## rush, Pleckstrin homology domain-containing family F member 1 homolog in Drosophila melanogaster [O76902]

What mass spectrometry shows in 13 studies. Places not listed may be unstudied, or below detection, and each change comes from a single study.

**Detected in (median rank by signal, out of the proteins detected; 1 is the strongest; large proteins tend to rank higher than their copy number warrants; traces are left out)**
prepupa [no. 450 of 6900 (1 study)]
whole body [no. 640 of 3100 (3 studies, 160 to 1800)]
larva [no. 980 of 5100 (2 studies, 400 to 1600)]
head [no. 960 of 4600 (4 studies, 120 to 1700)]
S2 cells (Drosophila melanogaster with Cricket paralysis virus) [no. 700 of 1400 (1 study)]
S2 cells [no. 720 of 1400 (1 study)]
S2R+ cells [no. 1500 of 4200 (1 study)]
testis [no. 1800 of 5700 (1 study)]
midgut [no. 1200 of 2400 (1 study)]

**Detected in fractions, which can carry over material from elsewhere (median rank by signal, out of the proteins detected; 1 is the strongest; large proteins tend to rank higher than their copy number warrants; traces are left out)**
L2-4 cells, final pellet [no. 290 of 3300 (1 study)]
L2-4 cells, chromatin [no. 830 of 3400 (1 study)]
L2-4 cells, soluble nuclear extract [no. 980 of 3800 (1 study)]
L2-4 cells, cytoplasm [no. 960 of 3300 (1 study)]
L2-4 cells, membranes [no. 1100 of 3900 (1 study)]